# ENO1 Alpha-enolase in Gallus gallus

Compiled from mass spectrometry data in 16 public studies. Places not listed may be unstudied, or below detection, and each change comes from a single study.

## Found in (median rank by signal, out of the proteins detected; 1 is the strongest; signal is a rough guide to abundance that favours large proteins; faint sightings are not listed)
DT40 cells  #8 of 5100 (2 studies, 8 to 9)
embryonic fibroblasts  #6 of 2300 (1 study)
DF-1 cells  #7 of 2800 (1 study)
liver  #9 of 3300 (2 studies, 5 to 13)
DF-1 cells (Gallus gallus with Infectious bursal disease virus)  #9 of 2900 (1 study)
midbrain  #18 of 5800 (1 study)
chondrogenic micromass culture  #21 of 5900 (1 study)
skeletal muscle  #11 of 1000 (1 study)
bursa of Fabricius (Gallus gallus with Reticuloendotheliosis virus)  #51 of 5600 (1 study)
brain  #61 of 6300 (1 study)
breast muscle  #50 of 840 (2 studies, 43 to 57)
blood plasma  #120 of 660 (1 study)

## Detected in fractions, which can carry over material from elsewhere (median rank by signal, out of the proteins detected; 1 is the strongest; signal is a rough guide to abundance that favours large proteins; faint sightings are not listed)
DT40 cells, chromatin  #42 of 4200 (1 study)
pectoralis major muscle, sarcoplasmic reticulum  #57 of 1700 (1 study)

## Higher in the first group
day 15 vs day 1 of chondrogenic culture — chondrogenic micromass cultures from chicken embryonic limb bud chondroprogenitor cells — 2.5× (n=3)
day 6 vs day 1 of chondrogenic culture — chondrogenic micromass cultures from chicken embryonic limb bud chondroprogenitor cells — 2.1× (n=3)

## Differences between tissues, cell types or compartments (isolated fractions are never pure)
migrasomes (collagen) vs cell body — Gallus gallus embryo cells — 1.8× lower (n=3)
migrasomes (trypsin) vs cell body — Gallus gallus embryo cells — 1.9× lower (n=2)

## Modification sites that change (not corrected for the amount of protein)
S272 phosphorylation (A0A1L1RQQ0): 4 h incubation at 37.8 °C vs diapause — chicken embryos (blastoderm) — 1.5× lower (n=3)